## ARFRP1 (ADP-ribosylation factor-related protein 1), Homo sapiens

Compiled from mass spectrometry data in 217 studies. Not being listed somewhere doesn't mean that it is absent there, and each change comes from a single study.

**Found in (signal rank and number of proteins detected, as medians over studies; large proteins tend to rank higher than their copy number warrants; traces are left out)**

iPSC-derived midbrain dopaminergic neurons | #2100 of 6800 (2 studies, 1000 to 3100)
NCI-H660 cells | #2500 of 9500 (1 study)
BJ-5ta cells | #2300 of 6400 (1 study)
iPSC-derived endothelial cells | #2400 of 6700 (1 study)
cultured breast cell line | #2500 of 6900 (1 study)
RT-112 cells | #1600 of 2600 (1 study)
N/TERT-1 keratinocytes | #2800 of 6900 (1 study)
H441 cells | #3100 of 7600 (3 studies, 2000 to 3900)
bile duct | #2400 of 4600 (1 study)
K029A cells | #2800 of 6300 (1 study)
COR-L24 cells | #3300 of 8500 (1 study)
foreskin fibroblasts | #3200 of 7200 (1 study)
MelJuSo cells | #3200 of 6700 (1 study)
LS1034 cells | #3500 of 7900 (1 study)
skin organoid epidermis | #3300 of 7100 (1 study)
THP-1 macrophages | #3400 of 7100 (1 study)
proximal tubular epithelial cells | #3200 of 6400 (1 study)
THP-1 macrophages (Homo sapiens with Vaccinia virus) | #3400 of 7200 (1 study)
lentoid bodies | #3800 of 8700 (1 study)
craniopharyngioma | #2500 of 3600 (1 study)
SW1463 cells | #3800 of 8600 (1 study)
germinal vesicle oocytes | #3200 of 6000 (1 study)
retinal pigment epithelium | #3600 of 7100 (1 study)
jejunal enterocytes | #3400 of 6200 (1 study)
liver | #2900 of 4600 (3 studies, 2900 to 5100)
OCI-Ly1 cells | #3900 of 7900 (1 study)
A549 cells (Homo sapiens with Influenza A virus) | #3700 of 7300 (2 studies, 3200 to 4200)
SU.86.86 cells | #3900 of 7900 (1 study)
microglia | #3800 of 7200 (1 study)
iPSC-derived macrophages | #4200 of 9100 (1 study)
HepG2 cells | #3900 of 7700 (11 studies, middle half 3200 to 4600)
HaCaT cells | #3400 of 5800 (2 studies, 1000 to 5800)
fibroblasts (Homo sapiens with human cytomegalovirus) | #3600 of 6600 (1 study)
BT-20 cells | #4000 of 8100 (1 study)
KYSE-270 cells | #4100 of 8300 (1 study)
articular chondrocytes | #3900 of 7200 (1 study)
K562 cells | #3900 of 7100 (4 studies, 2900 to 5200)
RC-K8 cells | #4100 of 7800 (1 study)
KMS-34 cells | #3200 of 4700 (1 study)
HLE-B3 cells | #3200 of 4600 (1 study)
iPSC-derived cardiomyocytes | #4300 of 8600 (2 studies, 3600 to 5000)
SNU-C5 cells (Homo sapiens with Escherichia coli) | #4500 of 9100 (1 study)
white matter | #3900 of 6900 (1 study)
Huh7 cells | #4200 of 7800 (4 studies, 2800 to 5900)
CD8+ CAR-T cells | #3800 of 6400 (1 study)
HMC3 cells | #4300 of 8100 (2 studies, 4000 to 4500)
HEK293 cells | #4500 of 8900 (5 studies, 4100 to 7500)
mesenchymal stem cells | #4000 of 6800 (1 study)
SNU-C5 cells | #4300 of 8000 (1 study)
jejunal mucosa | #3900 of 6400 (1 study)
A-498 cells | #4200 of 7400 (1 study)
embryoid bodies | #4100 of 7200 (1 study)
2-cell embryo | #3800 of 6100 (1 study)
MDA-MB-231 cells | #3900 of 6500 (6 studies, 1700 to 4700)
prostate cancer organoids | #4100 of 7100 (1 study)
SW480 cells | #4500 of 8500 (3 studies, 2700 to 6000)
PANC-1 cells | #4500 of 8500 (2 studies, 4500 to 4600)
lung | #4600 of 8800 (3 studies, 3000 to 6200)
MCF7 cells | #4200 of 7200 (9 studies, middle half 3600 to 4700)
CD4+ CAR-T cells | #3500 of 5100 (1 study)
placenta barrier model | #4100 of 7000 (1 study)
pleura | #3700 of 5500 (1 study)
LNCaP cells | #4000 of 6600 (3 studies, 3300 to 4500)
luminal progenitor cells | #3800 of 5800 (1 study)
lymphoma cell lines | #4800 of 9100 (1 study)
OPM-2 cells | #4500 of 8100 (1 study)
SH-SY5Y cells | #4700 of 8900 (4 studies, 4100 to 5700)
Hs 578T cells | #3800 of 5800 (1 study)
HFFF-TERT fibroblasts (Homo sapiens with Vaccinia virus) | #4200 of 6900 (2 studies, 3000 to 5400)
SKOV3-IP1 cells | #4000 of 6300 (1 study)
HFFF-TERT fibroblasts | #4200 of 6900 (2 studies, 2900 to 5500)
organotypic epidermis | #4200 of 6700 (1 study)
patient-derived tumoroids | #4200 of 6600 (1 study)
dermal microvascular endothelial cells | #4200 of 6700 (2 studies, 3600 to 4800)
GAMG cells | #4200 of 6600 (1 study)
colorectal tumor | #5100 of 10000 (1 study)
leukemic stem/progenitor cells | #4600 of 7800 (1 study)
NCI-H2030 cells | #4100 of 6200 (1 study)
induced pluripotent stem cells | #4500 of 7600 (4 studies, 4100 to 5700)
HT-1080 cells | #4700 of 8200 (3 studies, 3500 to 5200)
MRC-5 cells (Homo sapiens with Simian adenovirus Y25 with Severe acute respiratory syndrome coronavirus 2) | #4000 of 5900 (1 study)
CD4+ T cells | #4600 of 7700 (2 studies, 4100 to 5100)
mobilized peripheral blood CD34+ cells | #4800 of 8300 (1 study)
MM.1S cells | #4400 of 7000 (3 studies, 3900 to 4800)
SW620 cells | #4700 of 7900 (1 study)
MOLT-4 cells | #4100 of 6100 (1 study)
MRC-5 cells | #4100 of 5900 (1 study)
A549 cells | #4600 of 7500 (8 studies, middle half 4200 to 4900)
cholangiocytes | #4600 of 7500 (1 study)
A673 cells | #4200 of 6300 (1 study)
U2OS cells | #4800 of 8000 (3 studies, 4700 to 5300)
NCI-H929 cells | #4900 of 8500 (1 study)
SUM159PT cells | #4500 of 7200 (1 study)
ARPE-19 cells | #4900 of 8300 (1 study)
PC-3 cells | #4700 of 7600 (3 studies, 3200 to 5200)
osteoblasts | #4500 of 7100 (1 study)
jejunal enteroids | #4400 of 6700 (1 study)
HCT116 cells | #4800 of 7800 (7 studies, 3500 to 5900)
LS180 cells | #5700 of 11000 (1 study)
gastric cancer cell lines | #4700 of 7500 (1 study)
mesangial cells | #4500 of 6800 (1 study)
HAP1 cells | #4800 of 7600 (1 study)
OVCAR-8 cells | #4500 of 6600 (1 study)
HEK293T cells | #4900 of 8100 (4 studies, 3500 to 6900)
MIA PaCa-2 cells | #4700 of 7400 (2 studies, 3800 to 5600)
MV4-11 cells | #4700 of 7400 (1 study)
KM12 cells | #4500 of 6700 (1 study)
fibroblasts (Homo sapiens with Human betaherpesvirus 5) | #4600 of 6900 (1 study)
T-ALL cells | #4800 of 7500 (1 study)
ovarian tumor | #4700 of 7300 (1 study)
mammary xenograft tumor (Homo sapiens with Mus musculus) | #5000 of 8100 (1 study)
iPSC-derived astrocytes (Homo sapiens with JC polyomavirus) | #4800 of 7600 (1 study)
iPSC-derived midbrain progenitor cells | #4600 of 6700 (1 study)
MCF7 and T47D cells | #4800 of 7400 (1 study)
Jurkat cells | #4700 of 7100 (4 studies, 2400 to 6100)
HT-29 cells | #5400 of 9100 (3 studies, 4100 to 6400)
synovial membrane | #4700 of 7000 (1 study)
A375 cells | #5200 of 8500 (2 studies, 5000 to 5400)
1321N1 cells | #5900 of 11000 (1 study)
SK-MEL-147 cells | #5100 of 8000 (1 study)
fibroblasts | #4700 of 6800 (1 study)
HFFF-TERT fibroblasts (Homo sapiens with Human betaherpesvirus 5) | #5100 of 7800 (1 study)
BT-549 cells | #5000 of 7500 (1 study)
Calu-3 cells (Homo sapiens with Severe acute respiratory syndrome coronavirus 2) | #5000 of 7400 (1 study)
IMR-90 cells | #5000 of 7500 (1 study)
embryonic stem cells | #5500 of 9000 (3 studies, 3100 to 5900)
JJN-3 cells | #5300 of 8400 (1 study)
urothelial cells (Homo sapiens with BK polyomavirus) | #5000 of 7500 (1 study)
1BR3-hTERT cells | #5000 of 7400 (1 study)
urothelial cells | #5000 of 7500 (1 study)
cerebral organoids | #5100 of 7700 (2 studies, 5000 to 5200)
HFFF-TERT fibroblasts (Homo sapiens with human cytomegalovirus) | #5000 of 7300 (1 study)
PSN1 cells | #5500 of 8900 (1 study)
T-REx-293 cells | #5600 of 8900 (1 study)
liver endothelial cells | #5400 of 8400 (1 study)
TT cells | #5300 of 8100 (1 study)
iPSC-derived neural cells | #5500 of 8300 (1 study)
Flp-In 293 cells | #5300 of 7700 (1 study)
SK-MEL-28 cells | #6300 of 11000 (1 study)
cardiac endothelial cells | #5600 of 8400 (1 study)
blood outgrowth endothelial cells | #5600 of 8300 (1 study)
lung endothelial cells | #5700 of 8500 (1 study)
HUVEC | #5700 of 8500 (3 studies, 3000 to 6300)
kidney tubular epithelial cells | #6000 of 9200 (1 study)
DLD-1 cells | #6100 of 9300 (2 studies, 5700 to 6400)
brain endothelial cells | #5800 of 8500 (1 study)
trophectoderm-like cells | #5900 of 8600 (1 study)
prefrontal cortex | #5900 of 8500 (1 study)
D283 Med cells | #6300 of 9600 (1 study)
aortic endothelial cells | #6000 of 8600 (1 study)
Merkel cell carcinoma xenograft tumor (Homo sapiens with Mus musculus) | #6800 of 11000 (1 study)
MDA-MB-468 cells | #7500 of 11000 (1 study)

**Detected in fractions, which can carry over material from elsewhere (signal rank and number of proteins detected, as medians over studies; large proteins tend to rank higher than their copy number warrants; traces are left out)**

ARPE-19 cells, late endosomes | #560 of 2400 (1 study)
NB-EBC1 cells, plasma membrane | #860 of 5000 (1 study)
neuroblastoma xenograft, plasma membrane | #890 of 4300 (1 study)
SK-N-AS cells, plasma membrane | #950 of 4400 (1 study)
NLF cells, plasma membrane | #1000 of 4300 (1 study)
IMR-5 cells, plasma membrane | #1100 of 4500 (1 study)
NGP cells, plasma membrane | #1300 of 5500 (1 study)
SK-N-BE(2)-C cells, plasma membrane | #1500 of 4900 (1 study)
glioblastoma cells, mitochondria-associated membranes | #1900 of 7500 (1 study)

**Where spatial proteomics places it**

Golgi apparatus, including endosome and lysosome | HCC827 cells, MCF7 cells, NCI-H322 cells, U251 cells
golgi apparatus | Flp-In 293 cells, liver, HEK293 cells

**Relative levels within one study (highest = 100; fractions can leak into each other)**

biliary tract cancer cell lines 100, upper aerodigestive tract cancer cell lines 90, thyroid cancer cells 81, soft tissue cancer cell lines 76, down to bone cancer cell lines 43
HCC1419 cells 100, MDA-MB-157 cells 45, MCF7 cells 44, SUM149PT cells 42, down to HCC1143 cells 25
foreskin fibroblasts 100, embryoid bodies 59, induced pluripotent stem cells 51
CCRF-CEM cells 100, MOLT-4 cells 87, MOLT-3 cells 76, RPMI-8402 cells 73, down to 697 cells 38
COR-L24 cells 100, SU.86.86 cells 74, KYSE-270 cells 68, TT cells 30
RPE1 cells 100, HCT116 cells 84, U2OS cells 59, HEK293T cells 54
HepG2 cells 100, HuH-6 cells 79, SNU-182 cells 71, PH5CH hepatocytes 55, down to HLE cells 17
HepG2 cells 100, Huh-6 cells 79, SNU-182 cells 70, PH5CH cells 54, down to HLE cells 17

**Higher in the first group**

cisplatin vs dimethylformamide vehicle [human A549 lung carcinoma cells]: 1.9-fold (n=5)
tubercidin vs DMSO, SARS-CoV-2 infected [human A549-ACE2 cells]: 1.5-fold (n=4)
triple-negative breast tumor vs matched adjacent non-tumor tissue [surgically resected breast tissue from patients with triple-negative breast cancer]: 2.8-fold (n=9)
auxin-induced UPF1 depletion (15 h) vs DMSO [human HCT116 cells with auxin-inducible degron-tagged UPF1]: 1.6-fold (n=5)
auxin-induced UPF1 depletion (18 h) vs DMSO [human HCT116 cells with auxin-inducible degron-tagged UPF1]: 1.6-fold (n=5)
auxin-induced UPF1 depletion (24 h) vs DMSO [human HCT116 cells with auxin-inducible degron-tagged UPF1]: 2-fold (n=4)
ATP5MG-tFT expression vs no fusion protein [human HEK293 Flp-In T-REx cells]: 1.6-fold (n=4)
chronic heat stress 39 °C for 4 days vs 37 °C, Hsp90α knockout [human HEK293T cells]: 1.5-fold (n=3)
Torin2 (24 h) vs DMSO [human HMC3 microglial cells]: 2.5-fold (n=3)
ATG12 knockout vs wild type [human H9 embryonic stem cell-derived induced neurons at day 20 of differentiation]: 1.7-fold (n=4)
iPSC-derived endothelial cells (day 21) vs undifferentiated iPSCs [human iPSC-derived endothelial cells vs human induced pluripotent stem cells]: 2.5-fold (n=3)
day 17 of differentiation vs day 0 [human induced pluripotent stem cells differentiated into keratinocytes in culture]: 1.7-fold (n=5)
day 4 of differentiation vs day 0 iPSCs [human Ff-I01 iPSCs differentiated into hepatocyte-like cells in 2D culture]: 1.5-fold (n=2)
day 7 of differentiation vs day 0 iPSCs [human Ff-I01 iPSCs differentiated into hepatocyte-like cells in 2D culture]: 2.1-fold (n=3)
day 9 of differentiation vs day 0 iPSCs [human Ff-I01 iPSCs differentiated into hepatocyte-like cells in 2D culture]: 1.5-fold (n=3)
day 11 of differentiation vs day 0 iPSCs [human Ff-I01 iPSCs differentiated into hepatocyte-like cells in 2D culture]: 1.7-fold (n=3); this study has 3 more such comparisons
chronic BRAF-inhibitor resistant vs parental, both DMSO-treated [human K029A melanoma cells]: 1.6-fold (n=3)
ATP6V1E1 knockdown vs non-targeting control [lysosomes isolated by Lyso-IP from human K562 CRISPRi cells (total lysosomal extract)]: 1.5-fold (n=3)
imatinib-resistant ImR vs parental K562, both drug-free [human K562 chronic myeloid leukemia cells and their imatinib-resistant derivative ImR]: 1.4-fold (n=4)
hepatocellular carcinoma tumor vs adjacent non-tumor tissue [liver tissue from patients with hepatocellular carcinoma]: 1.9-fold (n=124)
MALAT1 knockdown vs negative control [human LM3 hepatocellular carcinoma cells]: quantified only in MALAT1 knockdown (n=3)
compound T (48 h) vs DMSO [human LNCaP cells]: 1.8-fold (n=3)
day 18 vs day 0 of neuronal induction, 2D culture [human ReNcell neural stem cells differentiated into neurons]: 1.5-fold (n=2)
day 18 vs day 0 of neuronal induction, 3D culture [human ReNcell neural stem cells differentiated into neurons]: 1.3-fold (n=2)
MPP8 knockout vs non-targeting control [human SK-N-BE2 neuroblastoma cells expressing Cas9]: quantified only in MPP8 knockout (n=3)

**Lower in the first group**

22Rv1 prostate cancer cells vs benign RWPE-1 cells, both in MEM [human 22Rv1 prostate cancer cells vs human RWPE-1 benign prostate epithelial cells]: 1.6-fold (n=3)
gefitinib-resistant HCC827/GR vs parental HCC827 [human HCC827 lung adenocarcinoma cells]: 2.6-fold (n=3)
day 8 vs day 0 of neuronal differentiation [H9 human embryonic stem cells differentiating into induced neurons by NGN2 induction]: 1.3-fold (n=2)
day 10 vs day 0 of neuronal differentiation [H9 human embryonic stem cells differentiating into induced neurons by NGN2 induction]: 1.4-fold (n=2)
day 12 vs day 0 of neuronal differentiation [H9 human embryonic stem cells differentiating into induced neurons by NGN2 induction]: 1.6-fold (n=2)
iPSC 201B7 vs parental dermal fibroblasts [human induced pluripotent stem cells 201B7 vs human dermal fibroblasts HDF1388 in culture]: 1.7-fold (n=3)
day 1 vs day 0 of doxycycline-induced NGN3 differentiation [human NGN3-inducible iPSC-derived neurons (NGN3m line) differentiated in culture]: 1.6-fold (n=3)
day 3 vs day 0 of doxycycline-induced NGN3 differentiation [human NGN3-inducible iPSC-derived neurons (NGN3m line) differentiated in culture]: 1.8-fold (n=3)
differentiation day 1 (24 h) vs proliferating myoblasts (day -1) [immortalized human KM155C25 skeletal muscle satellite cells]: 1.5-fold (n=3)
palbociclib (7 days) vs DMSO, in serum-containing medium [human MDA-MB-231 breast cancer cells]: 1.5-fold (n=2)
palbociclib (7 days) vs DMSO, serum-free medium for the last 24 h [human MDA-MB-231 breast cancer cells]: 1.5-fold (n=3)
crenolanib plus HPI-1 combination vs DMSO control [human MOLM-14 acute myeloid leukemia cells]: 1.4-fold (n=3)
5 uM brequinar (7 days) vs DMSO [human PaTu-8902 pancreatic cancer cells]: 2.6-fold (n=3)
10 µM TBBPS vs DMSO (8 days) [in vitro differentiated human SGBS adipocytes]: 1.9-fold (n=4)
oxaliplatin vs untreated, both with OGT knockdown [human SW620 colorectal cancer cells]: quantified only in siOGT (n=3)
reconditioning with whole blood vs decellularized [tissue-engineered human veins]: 2.1-fold (n=15)
aging vs control [human WI-38 fibroblast cells]: 1.5-fold

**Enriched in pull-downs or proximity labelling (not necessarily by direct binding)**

wild-type envelope pull-down vs control pull-down [anti-FLAG pull-downs from human HaCaT keratinocytes expressing FLAG-tagged dengue virus envelope protein]: 3.5-fold (n=3)
TMEM192-3xHA vs TMEM192-2xFLAG IP, in TECPR2 mutant cells [lysosome immunoprecipitations from human 293T cells expressing tagged TMEM192]: 3.1-fold (n=4)

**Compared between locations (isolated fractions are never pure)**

membrane/organelle fraction vs cytosol, resting cells [Homo sapiens CD4+ T cells]: 3.1-fold higher (n=3)
fibroblasts vs iPSCs [Homo sapiens]: 1.9-fold higher (n=3)
HepG2 cells vs PH5CH hepatocytes [Homo sapiens]: 1.8-fold higher (n=3)
HUVECs vs iPSCs [Homo sapiens]: 1.8-fold higher (n=3)
100,000 g pellet vs 10,000 g pellet [extracellular vesicles from conditioned medium of human Jurkat cells]: 6.3-fold higher (n=3)